## PC 18:2_20:2

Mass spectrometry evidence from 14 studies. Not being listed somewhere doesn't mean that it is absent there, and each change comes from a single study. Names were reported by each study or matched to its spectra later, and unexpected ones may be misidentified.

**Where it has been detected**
• blood plasma (Homo sapiens): 2 studies
• ear skin (Mus musculus): 2 studies
• aerial parts (Arabidopsis thaliana): 1 study
• shoot (Arabidopsis thaliana): 1 study
• tongue (Homo sapiens): 1 study
• dedifferentiated liposarcoma cells (Homo sapiens): 1 study
• MCF-7 cells (Homo sapiens): 1 study
• T-47D cells (Homo sapiens): 1 study
• A549 cells (Homo sapiens): 1 study
• MIA PaCa-2 cells (Homo sapiens): 1 study
• PANC-1 cells (Homo sapiens): 1 study
• liver (Macaca fascicularis): 1 study
• blood serum (Macaca fascicularis): 1 study
• hepatic portal vein serum (Macaca fascicularis): 1 study
• eye (Mus musculus): 1 study
• kidney (Mus musculus): 1 study
• skeletal muscle (Mus musculus): 1 study
• testis (Mus musculus): 1 study
• bone marrow-derived macrophages (Mus musculus): 1 study
• liver (Mus musculus): 1 study
• bone marrow myeloid cells (Mus musculus): 1 study
• white adipose tissue (Myotis lucifugus): 1 study
• aerial parts (Oryza sativa): 1 study
• aerial parts (Solanum melongena): 1 study

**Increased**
• bone marrow-derived macrophages from male C57BL/6J mice | TLR2 ligand (48 h) vs no ligand, both preloaded with acetylated LDL | 1.6× (n=4)
• bone marrow-derived macrophages from male C57BL/6J mice | TLR7 ligand (48 h) vs no ligand, both preloaded with acetylated LDL | 1.5× (n=4)
• bone marrow-derived macrophages from male C57BL/6J mice | TLR9 ligand (48 h) vs no ligand, both preloaded with acetylated LDL | 1.8× (n=4)
• bone marrow-derived macrophages differentiated in culture from C57BL/6J mice | TLR3 ligand (24 h) vs untreated | 1.7× (n=4)
• ear skin of mice at 10 weeks of age | Spade vs wild type at 10 weeks | 2.1× (n=3)
• kidney of 8-10 week old male C57BL/6J mice | Fads2 knockout vs wild type | 1.8× (n=3)
• liver of adult male mice | chronic 10% CCl4 vs olive oil control | 1.5× (n=6)
• human MCF-7 breast cancer cells | palbociclib (200 nM, 7 days) vs DMSO | 1.6× (n=4)
• human MCF-7 breast cancer cells | giredestrant plus palbociclib (7 days) vs DMSO | 2.4× (n=4)
• tongue epithelial tissue of oral cancer patients | oral squamous cell carcinoma vs healthy contralateral tongue tissue | 2.2× (n=10)

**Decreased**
• bone marrow-derived macrophages from male C57BL/6J mice | TLR4 ligand (48 h) vs no ligand, both preloaded with acetylated LDL | 1.8× (n=4)
• bone marrow-derived macrophages differentiated in culture from C57BL/6J mice | TLR2 ligand (48 h) vs untreated | quantified only in untreated 48 h (n=4)
• bone marrow-derived macrophages differentiated in culture from C57BL/6J mice | TLR7 ligand (48 h) vs untreated | quantified only in untreated 48 h (n=4)
• patient-derived dedifferentiated liposarcoma cell lines | atorvastatin (72 h) vs untreated | 1.5× (n=18)
• upper-ground parts of 17-day-old Arabidopsis thaliana Col-0 plants grown on agar plates | heat stress (38 °C, 1 day) vs control (22 °C) | 1.7× (n=3)
• testis of 8-10 week old male C57BL/6J mice | Fads2 knockout vs wild type | 2.4× (n=3)